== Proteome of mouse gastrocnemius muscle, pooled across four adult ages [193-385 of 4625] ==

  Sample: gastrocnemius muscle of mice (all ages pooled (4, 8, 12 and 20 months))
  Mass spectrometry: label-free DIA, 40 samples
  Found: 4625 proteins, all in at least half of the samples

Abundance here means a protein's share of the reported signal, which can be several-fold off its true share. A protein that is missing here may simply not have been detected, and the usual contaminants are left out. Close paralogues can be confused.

Ndufs8 (NADH dehydrogenase [ubiquinone] iron-sulfur protein 8, mitochondrial) [Q8K3J1]: 490 ppm; Sypl2 (Synaptophysin-like protein 2) [O89104]: 480 ppm; Atp1a2 (Sodium/potassium-transporting ATPase subunit alpha-2) [Q6PIE5]: 470 ppm; Eno2 (Gamma-enolase) [P17183]: 470 ppm; H1-2 (Histone H1.2) [P15864]: 460 ppm; Atp5mk (ATP synthase F(0) complex subunit k, mitochondrial) [Q78IK2]: 460 ppm; Mylk2 (Myosin light chain kinase 2, skeletal/cardiac muscle) [Q8VCR8]: 460 ppm; Atp5f1d (ATP synthase F(1) complex subunit delta, mitochondrial) [Q9D3D9]: 460 ppm; H1-4 (Histone H1.4) [P43274]: 460 ppm; Nup85 (Nuclear pore complex protein Nup85) [Q8R480]: 450 ppm; Cox7a1 (Cytochrome c oxidase subunit 7A1, mitochondrial) [P56392]: 450 ppm; Ndufb11 (NADH dehydrogenase [ubiquinone] 1 beta subcomplex subunit 11, mitochondrial) [O09111]: 450 ppm; Ldhb (L-lactate dehydrogenase B chain) [P16125]: 450 ppm; Atp5pb (ATP synthase peripheral stalk subunit b, mitochondrial) [Q9CQQ7]: 440 ppm; Hspd1 (60 kDa heat shock protein, mitochondrial) [P63038]: 430 ppm; Actn2 (Alpha-actinin-2) [Q9JI91]: 430 ppm; Ndufv2 (NADH dehydrogenase [ubiquinone] flavoprotein 2, mitochondrial) [Q9D6J6]: 420 ppm; Cpt1b (Carnitine O-palmitoyltransferase 1, muscle isoform) [Q924X2]: 410 ppm; Hhatl (Protein-cysteine N-palmitoyltransferase HHAT-like protein) [Q9D1G3]: 410 ppm; Tmem109 (Voltage-gated monoatomic cation channel TMEM109) [Q3UBX0]: 410 ppm; Dbi (Acyl-CoA-binding protein) [P31786]: 400 ppm; Macrod1 (ADP-ribose glycohydrolase MACROD1) [Q922B1]: 400 ppm; Sar1b (Small COPII coat GTPase SAR1B) [Q9CQC9]: 390 ppm.
Camk2a (Calcium/calmodulin-dependent protein kinase type II subunit alpha) [P11798]: 390 ppm; Plec (Plectin) [Q9QXS1]: 390 ppm; Eif5a (Eukaryotic translation initiation factor 5A-1) [P63242]: 390 ppm; C7 (Complement component C7) [D3YXF5]: 390 ppm; Pfn2 (Profilin-2) [Q9JJV2]: 380 ppm; Nutf2 (Nuclear transport factor 2) [P61971]: 380 ppm; Acaa2 (3-ketoacyl-CoA thiolase, mitochondrial) [Q8BWT1]: 370 ppm; Rtn4 (Reticulon-4) [Q99P72]: 370 ppm; Glo1 (Lactoylglutathione lyase) [Q9CPU0]: 370 ppm; Acadm (Medium-chain specific acyl-CoA dehydrogenase, mitochondrial) [P45952]: 370 ppm; Ndufb1 (NADH dehydrogenase [ubiquinone] 1 beta subcomplex subunit 1) [P0DN34]: 370 ppm; Ndufc2 (NADH dehydrogenase [ubiquinone] 1 subunit C2) [Q9CQ54]: 370 ppm; Vcp (Transitional endoplasmic reticulum ATPase) [Q01853]: 360 ppm; Trim72 (Tripartite motif-containing protein 72) [Q1XH17]: 360 ppm; Serpinb6 (Serpin B6) [Q60854]: 360 ppm; Fitm1 (Fat storage-inducing transmembrane protein 1) [Q91V79]: 360 ppm; Arhgdia (Rho GDP-dissociation inhibitor 1) [Q99PT1]: 350 ppm; Txn (Thioredoxin) [P10639]: 350 ppm; Ndufb8 (NADH dehydrogenase [ubiquinone] 1 beta subcomplex subunit 8, mitochondrial) [Q9D6J5]: 340 ppm; Sfn (14-3-3 protein sigma) [O70456]: 340 ppm; Ndufs7 (NADH dehydrogenase [ubiquinone] iron-sulfur protein 7, mitochondrial) [Q9DC70]: 340 ppm; Ndufa12 (NADH dehydrogenase [ubiquinone] 1 alpha subcomplex subunit 12) [Q7TMF3]: 340 ppm; Ndufa10 (NADH dehydrogenase [ubiquinone] 1 alpha subcomplex subunit 10, mitochondrial) [Q99LC3]: 340 ppm.
Ndufs2 (NADH dehydrogenase [ubiquinone] iron-sulfur protein 2, mitochondrial) [Q91WD5]: 330 ppm; Prdx5 (Peroxiredoxin-5, mitochondrial) [P99029]: 330 ppm; Rplp1 (Large ribosomal subunit protein P1) [P47955]: 330 ppm; Slc25a11 (Mitochondrial 2-oxoglutarate/malate carrier protein) [Q9CR62]: 320 ppm; Fhl3 (Four and a half LIM domains protein 3) [Q9R059]: 320 ppm; H1-0 (Histone H1.0) [P10922]: 320 ppm; Gys1 (Glycogen [starch] synthase, muscle) [Q9Z1E4]: 320 ppm; Ndufa9 (NADH dehydrogenase [ubiquinone] 1 alpha subcomplex subunit 9, mitochondrial) [Q9DC69]: 310 ppm; Hspb6 (Heat shock protein beta-6) [Q5EBG6]: 310 ppm; Immt (MICOS complex subunit Mic60) [Q8CAQ8]: 310 ppm; Ces1d (Carboxylesterase 1D) [Q8VCT4]: 310 ppm; Ndufb9 (NADH dehydrogenase [ubiquinone] 1 beta subcomplex subunit 9) [Q9CQJ8]: 310 ppm; Myh3 (Myosin-3) [P13541]: 310 ppm; Sdhc (Succinate dehydrogenase cytochrome b560 subunit, mitochondrial) [Q9CZB0]: 310 ppm; Acadvl (Very long-chain specific acyl-CoA dehydrogenase, mitochondrial) [P50544]: 310 ppm; Padi2 (Protein-arginine deiminase type-2) [Q08642]: 310 ppm; Cacna1s (Voltage-dependent L-type calcium channel subunit alpha-1S) [Q02789]: 300 ppm; Acat1 (Acetyl-CoA acetyltransferase, mitochondrial) [Q8QZT1]: 300 ppm; Cmya5 (Cardiomyopathy-associated protein 5) [Q70KF4]: 300 ppm; Hspe1 (10 kDa heat shock protein, mitochondrial) [Q64433]: 300 ppm; Cox7a2 (Cytochrome c oxidase subunit 7A2, mitochondrial) [P48771]: 300 ppm; Lum (Lumican) [P51885]: 290 ppm; Tmem38a (Trimeric intracellular cation channel type A) [Q3TMP8]: 290 ppm.
Hspa9 (Stress-70 protein, mitochondrial) [P38647]: 290 ppm; Decr1 (2,4-dienoyl-CoA reductase [(3E)-enoyl-CoA-producing], mitochondrial) [Q9CQ62]: 290 ppm; Mpc2 (Mitochondrial pyruvate carrier 2) [Q9D023]: 290 ppm; Prdx6 (Peroxiredoxin-6) [O08709]: 290 ppm; Hsd17b4 (Peroxisomal multifunctional enzyme type 2) [P51660]: 290 ppm; Gatd3 (Glutamine amidotransferase-like class 1 domain-containing protein 3, mitochondrial) [Q9D172]: 290 ppm; Esd (S-formylglutathione hydrolase) [Q9R0P3]: 290 ppm; Cisd1 (CDGSH iron-sulfur domain-containing protein 1) [Q91WS0]: 290 ppm; Parg (Poly(ADP-ribose) glycohydrolase) [O88622]: 290 ppm; Prdx2 (Peroxiredoxin-2) [Q61171]: 290 ppm; Eef1g (Elongation factor 1-gamma) [Q9D8N0]: 290 ppm; Ndufa1 (NADH dehydrogenase [ubiquinone] 1 alpha subcomplex subunit 1) [O35683]: 280 ppm; Jsrp1 (Junctional sarcoplasmic reticulum protein 1) [Q3MI48]: 280 ppm; Cacnb1 (Voltage-dependent L-type calcium channel subunit beta-1) [Q8R3Z5]: 280 ppm; Apoo (MICOS complex subunit Mic26) [Q9DCZ4]: 280 ppm; Jph2 (Junctophilin-2) [Q9ET78]: 280 ppm; Ube2v2 (Ubiquitin-conjugating enzyme E2 variant 2) [Q9D2M8]: 270 ppm; Pgp (Glycerol-3-phosphate phosphatase) [Q8CHP8]: 270 ppm; Gpd2 (Glycerol-3-phosphate dehydrogenase, mitochondrial) [Q64521]: 270 ppm; Ndufa8 (NADH dehydrogenase [ubiquinone] 1 alpha subcomplex subunit 8) [Q9DCJ5]: 270 ppm; Ndufa11 (NADH dehydrogenase [ubiquinone] 1 alpha subcomplex subunit 11) [Q9D8B4]: 270 ppm; Ndufb5 (NADH dehydrogenase [ubiquinone] 1 beta subcomplex subunit 5, mitochondrial) [Q9CQH3]: 270 ppm; Ndufb6 (NADH dehydrogenase [ubiquinone] 1 beta subcomplex subunit 6) [Q3UIU2]: 270 ppm.
Ank1 (Ankyrin-1) [Q02357]: 260 ppm; Tnni1 (Troponin I, slow skeletal muscle) [Q9WUZ5]: 260 ppm; Fbp2 (Fructose-1,6-bisphosphatase isozyme 2) [P70695]: 260 ppm; Serpina3k (Serine protease inhibitor A3K) [P07759]: 260 ppm; Ttr (Transthyretin) [P07309]: 260 ppm; Mylpf (Myosin regulatory light chain 2, skeletal muscle isoform) [F6ULR7]: 260 ppm; Cmbl (Carboxymethylenebutenolidase homolog) [Q8R1G2]: 260 ppm; Ndufa2 (NADH dehydrogenase [ubiquinone] 1 alpha subcomplex subunit 2) [Q9CQ75]: 260 ppm; Ivd (Isovaleryl-CoA dehydrogenase, mitochondrial) [Q9JHI5]: 260 ppm; Mgst3 (Glutathione S-transferase 3, mitochondrial) [Q9CPU4]: 250 ppm; Coq9 (Ubiquinone biosynthesis protein COQ9, mitochondrial) [Q8K1Z0]: 250 ppm; Adsl (Adenylosuccinate lyase) [P54822]: 250 ppm; Obscn (Obscurin) [A2AAJ9]: 250 ppm; Atp5mj (ATP synthase F(0) complex subunit j, mitochondrial) [P56379]: 250 ppm; Tecr (Very-long-chain enoyl-CoA reductase) [Q9CY27]: 250 ppm; Sptbn1 (Spectrin beta chain, non-erythrocytic 1) [Q62261]: 250 ppm; Aldh6a1 (Methylmalonate-semialdehyde/malonate-semialdehyde dehydrogenase [acylating], mitochondrial) [Q9EQ20]: 250 ppm; Acad9 (Complex I assembly factor ACAD9, mitochondrial) [Q8JZN5]: 250 ppm; Mtco1 (Cytochrome c oxidase subunit 1) [P00397]: 250 ppm; Ndufb3 (NADH dehydrogenase [ubiquinone] 1 beta subcomplex subunit 3) [Q9CQZ6]: 250 ppm; Pfn1 (Profilin-1) [P62962]: 250 ppm; Phkg1 (Phosphorylase b kinase gamma catalytic chain, skeletal muscle/heart isoform) [P07934]: 240 ppm; Fam83b (Protein FAM83B) [Q0VBM2]: 240 ppm.
Pcca (Propionyl-CoA carboxylase alpha chain, mitochondrial) [Q91ZA3]: 240 ppm; Cyp3a13 (Cytochrome P450 3A13) [Q64464]: 240 ppm; Ube2n (Ubiquitin-conjugating enzyme E2 N) [P61089]: 240 ppm; Cuta (Protein CutA) [Q9CQ89]: 240 ppm; Ndufs6 (NADH dehydrogenase [ubiquinone] iron-sulfur protein 6, mitochondrial) [P52503]: 240 ppm; Ndufa6 (NADH dehydrogenase [ubiquinone] 1 alpha subcomplex subunit 6) [Q9CQZ5]: 230 ppm; Tcp1 (T-complex protein 1 subunit alpha) [P11983]: 230 ppm; Ndufs5 (NADH dehydrogenase [ubiquinone] iron-sulfur protein 5) [Q99LY9]: 230 ppm; Aldoart2 (Fructose-bisphosphate aldolase) [A6ZI47]: 230 ppm; Tmod4 (Tropomodulin-4) [Q9JLH8]: 230 ppm; Banf1 (Barrier-to-autointegration factor) [O54962]: 230 ppm; Cavin1 (Caveolae-associated protein 1) [O54724]: 230 ppm; Oxct1 (Succinyl-CoA:3-ketoacid coenzyme A transferase 1, mitochondrial) [Q9D0K2]: 230 ppm; Pgm5 (Phosphoglucomutase-like protein 5) [Q8BZF8]: 230 ppm; Sh3bgr (SH3 domain-binding glutamic acid-rich protein) [Q9WUZ7]: 230 ppm; Coq8a (Atypical kinase COQ8A, mitochondrial) [Q60936]: 230 ppm; Capzb (F-actin-capping protein subunit beta) [P47757]: 230 ppm; Mtatp8 (ATP synthase F(0) complex subunit 8) [P03930]: 220 ppm; Jph1 (Junctophilin-1) [Q9ET80]: 220 ppm; Cops8 (COP9 signalosome complex subunit 8) [Q8VBV7]: 220 ppm; Ndufs4 (NADH dehydrogenase [ubiquinone] iron-sulfur protein 4, mitochondrial) [Q9CXZ1]: 220 ppm; Sypl (Synaptophysin-like protein) [D6RFU9]: 210 ppm; Pkia (cAMP-dependent protein kinase inhibitor alpha) [P63248]: 210 ppm.
Echs1 (Enoyl-CoA hydratase, mitochondrial) [Q8BH95]: 210 ppm; Prelp (Prolargin) [Q9JK53]: 210 ppm; Naca (Nascent polypeptide-associated complex subunit alpha, muscle-specific form) [P70670]: 210 ppm; Cul5 (Cullin-5) [Q9D5V5]: 210 ppm; Sh3bgrl (Adapter Sh3bgrl) [Q9JJU8]: 210 ppm; Vim (Vimentin) [P20152]: 210 ppm; Eif4a2 (Eukaryotic initiation factor 4A-II) [P10630]: 210 ppm; Hspb1 (Heat shock protein beta-1) [P14602]: 210 ppm; Aldh2 (Aldehyde dehydrogenase, mitochondrial) [P47738]: 200 ppm; Gdi2 (Rab GDP dissociation inhibitor beta) [Q61598]: 200 ppm; Chchd3 (MICOS complex subunit Mic19) [Q9CRB9]: 200 ppm; Hmgb1 (High mobility group protein B1) [P63158]: 200 ppm; Hpx (Hemopexin) [Q91X72]: 200 ppm; Hspa5 (Endoplasmic reticulum chaperone BiP) [P20029]: 200 ppm; Ighg2b (Immunoglobulin heavy constant gamma 2B) [P01867]: 200 ppm; Dhrs7c (Dehydrogenase/reductase SDR family member 7C) [Q8CHS7]: 200 ppm; Tpt1 (Translationally-controlled tumor protein) [P63028]: 200 ppm; Bcat2 (Branched-chain-amino-acid aminotransferase, mitochondrial) [O35855]: 200 ppm; Rab10 (Ras-related protein Rab-10) [P61027]: 200 ppm; Capza2 (F-actin-capping protein subunit alpha-2) [P47754]: 200 ppm; Aqp1 (Aquaporin-1) [Q02013]: 200 ppm; Eef1d (Elongation factor 1-delta) [P57776]: 190 ppm; Bsg (Basigin) [P18572]: 190 ppm.
Synpo2 (Synaptopodin-2) [Q91YE8]: 190 ppm; Spr (Sepiapterin reductase) [Q64105]: 190 ppm; Ighg2c (Immunoglobulin heavy constant gamma 2C) [A0A0A6YY53]: 190 ppm; Rps8 (Small ribosomal subunit protein eS8) [P62242]: 190 ppm; Etfdh (Electron transfer flavoprotein-ubiquinone oxidoreductase, mitochondrial) [Q921G7]: 190 ppm; Mtnd4 (NADH-ubiquinone oxidoreductase chain 4) [P03911]: 190 ppm; Acsl6 (Long-chain-fatty-acid--CoA ligase 6) [Q91WC3]: 190 ppm; Ndufb7 (NADH dehydrogenase [ubiquinone] 1 beta subcomplex subunit 7) [Q9CR61]: 190 ppm; Fth1 (Ferritin heavy chain) [P09528]: 190 ppm; Rab35 (Ras-related protein Rab-35) [Q6PHN9]: 190 ppm; Aldh4a1 (Delta-1-pyrroline-5-carboxylate dehydrogenase, mitochondrial) [Q8CHT0]: 190 ppm; Acp1 (Low molecular weight phosphotyrosine protein phosphatase) [Q9D358]: 180 ppm; Fkbp3 (Peptidyl-prolyl cis-trans isomerase FKBP3) [Q62446]: 180 ppm; Ogdhl (Oxoglutarate dehydrogenase (succinyl-transferring)) [B2RXT3]: 180 ppm; Stac3 (SH3 and cysteine-rich domain-containing protein 3) [Q8BZ71]: 180 ppm; Uba1 (Ubiquitin-like modifier-activating enzyme 1) [Q02053]: 180 ppm; Eci1 (Enoyl-CoA delta isomerase 1, mitochondrial) [P42125]: 180 ppm; Hnrnpa2b1 (Heterogeneous nuclear ribonucleoproteins A2/B1) [O88569]: 180 ppm; Tpm3 (Tropomyosin alpha-3 chain) [P21107]: 180 ppm; Fmo1 (Flavin-containing monooxygenase 1) [P50285]: 180 ppm; Samm50 (Sorting and assembly machinery component 50 homolog) [Q8BGH2]: 180 ppm; Phkb (Phosphorylase b kinase regulatory subunit beta) [Q7TSH2]: 180 ppm; Mtnd1 (NADH-ubiquinone oxidoreductase chain 1) [P03888]: 180 ppm.
Ppp1ca (Serine/threonine-protein phosphatase PP1-alpha catalytic subunit) [P62137]: 180 ppm; Zfyve19 (Abscission/NoCut checkpoint regulator) [Q9DAZ9]: 180 ppm; Ndufa5 (NADH dehydrogenase [ubiquinone] 1 alpha subcomplex subunit 5) [Q9CPP6]: 180 ppm; Ndufb4 (NADH dehydrogenase [ubiquinone] 1 beta subcomplex subunit 4) [Q9CQC7]: 180 ppm; Tubb4a (Tubulin beta-4A chain) [Q9D6F9]: 170 ppm; Acot13 (Acyl-coenzyme A thioesterase 13) [Q9CQR4]: 170 ppm; Lmna (Prelamin-A/C) [P48678]: 170 ppm; Hspb2 (Heat shock protein beta-2) [Q99PR8]: 170 ppm; Ppp2r1a (Serine/threonine-protein phosphatase 2A 65 kDa regulatory subunit A alpha isoform) [Q76MZ3]: 170 ppm.